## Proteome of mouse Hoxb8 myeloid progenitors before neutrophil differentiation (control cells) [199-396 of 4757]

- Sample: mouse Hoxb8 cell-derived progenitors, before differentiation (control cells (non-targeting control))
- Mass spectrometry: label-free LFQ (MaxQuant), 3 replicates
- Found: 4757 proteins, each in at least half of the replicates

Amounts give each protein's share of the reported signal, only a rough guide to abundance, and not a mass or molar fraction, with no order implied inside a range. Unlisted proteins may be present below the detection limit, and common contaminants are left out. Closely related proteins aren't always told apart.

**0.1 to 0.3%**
- Dpysl2 Dihydropyrimidinase-related protein 2

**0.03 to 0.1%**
- Abracl Costars family protein ABRACL
- Acly ATP-citrate synthase
- Actr2 Actin-related protein 2
- Actr3 Actin-related protein 3
- Afg2a ATPase family gene 2 protein homolog A
- Aldh2 Aldehyde dehydrogenase, mitochondrial
- Alyref THO complex subunit 4
- Apex1 DNA repair nuclease/redox regulator APEX1
- Arf1/Arf3 ADP-ribosylation factor 1
- Arf5 ADP-ribosylation factor 5
- Arid1a AT-rich interactive domain-containing protein 1A
- Arpc1b Actin-related protein 2/3 complex subunit 1B
- Arpc4 Actin-related protein 2/3 complex subunit 4
- Arpc5 Actin-related protein 2/3 complex subunit 5
- Atic Bifunctional purine biosynthesis protein ATIC
- Atp5f1d ATP synthase F(1) complex subunit delta, mitochondrial
- Atp5if1 ATPase inhibitor, mitochondrial
- Atp5me ATP synthase F(0) complex subunit e, mitochondrial
- Atp5pb ATP synthase peripheral stalk subunit b, mitochondrial
- Atp5pd ATP synthase peripheral stalk subunit d, mitochondrial
- Atp5po ATP synthase peripheral stalk subunit OSCP, mitochondrial
- Cacybp Calcyclin-binding protein
- Cap1 Adenylyl cyclase-associated protein 1
- Caprin1 Caprin-1
- Capza1 F-actin-capping protein subunit alpha-1
- Capzb F-actin-capping protein subunit beta
- Cbx3 Chromobox protein homolog 3
- Ccar1 Cell division cycle and apoptosis regulator protein 1
- Cct4 T-complex protein 1 subunit delta
- Cct7 T-complex protein 1 subunit eta
- Cd44 CD44 antigen
- Cdk6 Cyclin-dependent kinase 6
- Cltc Clathrin heavy chain 1
- Commd2 COMM domain-containing protein 2
- Cotl1 Coactosin-like protein
- Cox4i1 Cytochrome c oxidase subunit 4 isoform 1, mitochondrial
- Cox6c Cytochrome c oxidase subunit 6C
- Cox7a2 Cytochrome c oxidase subunit 7A2, mitochondrial
- Cs Citrate synthase, mitochondrial
- Ctsd Cathepsin D
- Cyb5b Cytochrome b5 type B
- Dars1 Aspartate--tRNA ligase, cytoplasmic
- Dbi Acyl-CoA-binding protein
- Ddx39b Spliceosome RNA helicase Ddx39b
- Ddx3x/D1Pas1 ATP-dependent RNA helicase DDX3X
- Dhx9 ATP-dependent RNA helicase A
- Dnaja1 DnaJ homolog subfamily A member 1
- Dnajc10 DnaJ homolog subfamily C member 10
- Eif1/Eif1b Eukaryotic translation initiation factor 1
- Eif2s1 Eukaryotic translation initiation factor 2 subunit 1
- Eif2s2 Eukaryotic translation initiation factor 2 subunit 2
- Eif2s3x/Eif2s3y Eukaryotic translation initiation factor 2 subunit 3, X-linked
- Eif3m Eukaryotic translation initiation factor 3 subunit M
- Eif6 Eukaryotic translation initiation factor 6
- Elavl1 ELAV-like protein 1
- Erh Enhancer of rudimentary homolog
- Erp29 Endoplasmic reticulum resident protein 29
- Etfa Electron transfer flavoprotein subunit alpha, mitochondrial
- Fasn Fatty acid synthase
- Fbl rRNA 2'-O-methyltransferase fibrillarin
- Fdps Farnesyl pyrophosphate synthase
- Fkbp1a Peptidyl-prolyl cis-trans isomerase FKBP1A
- Fkbp3 Peptidyl-prolyl cis-trans isomerase FKBP3
- Fkbp4 Peptidyl-prolyl cis-trans isomerase FKBP4
- G3bp1 Ras GTPase-activating protein-binding protein 1
- G3bp2 Ras GTPase-activating protein-binding protein 2
- Ganab Neutral alpha-glucosidase AB
- Got2 Aspartate aminotransferase, mitochondrial
- Grb2 Growth factor receptor-bound protein 2
- Grpel1 GrpE protein homolog 1, mitochondrial
- Gstm1 Glutathione S-transferase Mu 1
- H1-1 Histone H1.1
- H2ax Histone H2AX
- Hdgf Hepatoma-derived growth factor
- Hint1 Adenosine 5'-monophosphoramidase HINT1
- Hnrnpa0 Heterogeneous nuclear ribonucleoprotein A0
- Hnrnpa1 Heterogeneous nuclear ribonucleoprotein A1
- Hnrnpc Heterogeneous nuclear ribonucleoproteins C1/C2
- Hnrnph1 Heterogeneous nuclear ribonucleoprotein H
- Hnrnpl Heterogeneous nuclear ribonucleoprotein L
- Hnrnpm Heterogeneous nuclear ribonucleoprotein M
- Hspa4 Heat shock 70 kDa protein 4
- Hsph1 Heat shock protein 105 kDa
- Hyou1 Hypoxia up-regulated protein 1
- Idh1 Isocitrate dehydrogenase [NADP] cytoplasmic
- Impdh2 Inosine-5'-monophosphate dehydrogenase 2
- Khsrp Far upstream element-binding protein 2
- Lbr Delta(14)-sterol reductase LBR
- Lmnb1 Lamin-B1
- Lrrc59 Leucine-rich repeat-containing protein 59
- Mat2a S-adenosylmethionine synthase isoform type-2
- Matr3 Matrin-3
- Mcm2 DNA replication licensing factor MCM2
- Mcm5 DNA replication licensing factor MCM5
- Mdh1 Malate dehydrogenase, cytoplasmic
- Msn Moesin
- Mtatp8 ATP synthase F(0) complex subunit 8
- Mtf2 Metal-response element-binding transcription factor 2
- Mybbp1a Myb-binding protein 1A
- Myl6 Myosin light polypeptide 6
- Ndufa4 Cytochrome c oxidase subunit NDUFA4
- Nono Non-POU domain-containing octamer-binding protein
- Npc2 NPC intracellular cholesterol transporter 2
- Nucb1 Nucleobindin-1
- Nudc Nuclear migration protein nudC
- Ola1 Obg-like ATPase 1
- Pa2g4 Proliferation-associated protein 2G4
- Paics Bifunctional phosphoribosylaminoimidazole carboxylase/phosphoribosylaminoimidazole succinocarboxamide synthetase
- Park7 Parkinson disease protein 7 homolog
- Pcbp2 Poly(RC) binding protein 2
- Pdgfrb Platelet-derived growth factor receptor beta
- Phb1 Prohibitin 1
- Phb2 Prohibitin-2
- Phgdh D-3-phosphoglycerate dehydrogenase
- Ppib Peptidyl-prolyl cis-trans isomerase B
- Ppp2r1a Serine/threonine-protein phosphatase 2A 65 kDa regulatory subunit A alpha isoform
- Prdx1 Peroxiredoxin-1
- Prdx2 Peroxiredoxin-2
- Prdx4 Peroxiredoxin-4
- Prdx6 Peroxiredoxin-6
- Prep Prolyl endopeptidase
- Prpf19 Pre-mRNA-processing factor 19
- Prtn3 Myeloblastin
- Psat1 Phosphoserine aminotransferase
- Psma4 Proteasome subunit alpha type-4
- Psma5 Proteasome subunit alpha type-5
- Psma6 Proteasome subunit alpha type-6
- Psma7 Proteasome subunit alpha type-7
- Psmb1 Proteasome subunit beta type-1
- Psmc6 26S proteasome regulatory subunit 10B
- Psmd2 26S proteasome non-ATPase regulatory subunit 2
- Ptpn6 Tyrosine-protein phosphatase non-receptor type 6
- Q8C5K5 Uncharacterized protein CXorf38 homolog
- Rab10 Ras-related protein Rab-10
- Rab14 Ras-related protein Rab-14
- Rab1a Ras-related protein Rab-1A
- Rap1b Ras-related protein Rap-1b
- Rbbp4 Histone-binding protein RBBP4
- Rbm3 RNA-binding protein 3
- Rpl18a Large ribosomal subunit protein eL20
- Rpl21 Large ribosomal subunit protein eL21
- Rpl27 Large ribosomal subunit protein eL27
- Rpl28 Large ribosomal subunit protein eL28
- Rpl30 Large ribosomal subunit protein eL30
- Rpl32 Large ribosomal subunit protein eL32
- Rpl34 Large ribosomal subunit protein eL34
- Rpl35a Large ribosomal subunit protein eL33
- Rpl36 Large ribosomal subunit protein eL36
- Rpl5 Large ribosomal subunit protein uL18
- Rpl9 Large ribosomal subunit protein uL6
- Rpn1 Dolichyl-diphosphooligosaccharide--protein glycosyltransferase subunit 1
- Rpn2 Dolichyl-diphosphooligosaccharide--protein glycosyltransferase subunit 2
- Rps17 Small ribosomal subunit protein eS17
- Rps21 Small ribosomal subunit protein eS21
- Rps23 Small ribosomal subunit protein uS12
- Rps24 Small ribosomal subunit protein eS24
- Rps27 Small ribosomal subunit protein eS27
- Rps27l Small ribosomal subunit protein eS27-like
- Rrm1 Ribonucleoside-diphosphate reductase large subunit
- Rtn3 Reticulon-3
- Ruvbl1 RuvB-like 1
- Sec61b Protein transport protein Sec61 subunit beta
- Septin2 Septin-2
- Sh3bgrl3 SH3 domain-binding glutamic acid-rich-like protein 3
- Shmt2 Serine hydroxymethyltransferase, mitochondrial
- Smarcc2 SWI/SNF complex subunit SMARCC2
- Smc2 Structural maintenance of chromosomes protein 2
- Snu13 NHP2-like protein 1
- Srsf1 Serine/arginine-rich splicing factor 1
- Srsf3 Serine/arginine-rich splicing factor 3
- Srsf6 Serine/arginine-rich splicing factor 6
- Srsf7 Serine/arginine-rich splicing factor 7
- Ssb Lupus La protein homolog
- St13 Hsc70-interacting protein
- Syncrip Heterogeneous nuclear ribonucleoprotein Q
- Taf15 TAF15 RNA polymerase II, TATA box binding protein (TBP)-associated factor
- Taldo1 Transaldolase
- Tardbp TAR DNA-binding protein 43
- Tcp1 T-complex protein 1 subunit alpha
- Tln1 Talin-1
- Tmpo Lamina-associated polypeptide 2, isoforms alpha/zeta
- Tnpo1 Transportin-1
- Tpm3 Tropomyosin 3, gamma
- Trim28 Transcription intermediary factor 1-beta
- Tufm Elongation factor Tu, mitochondrial
- U2af2 Splicing factor U2AF 65 kDa subunit
- Uba1 Ubiquitin-like modifier-activating enzyme 1
- Ube2i SUMO-conjugating enzyme UBC9
- Ube2l3 Ubiquitin-conjugating enzyme E2 L3
- Ube2n Ubiquitin-conjugating enzyme E2 N
- Umps Uridine 5'-monophosphate synthase
- Vapa Vesicle-associated membrane protein-associated protein A
- Vars1 Valine--tRNA ligase
- Vav1 Proto-oncogene vav
- Vdac1 Non-selective voltage-gated ion channel VDAC1
- Vdac2 Non-selective voltage-gated ion channel VDAC2
- Ywhag 14-3-3 protein gamma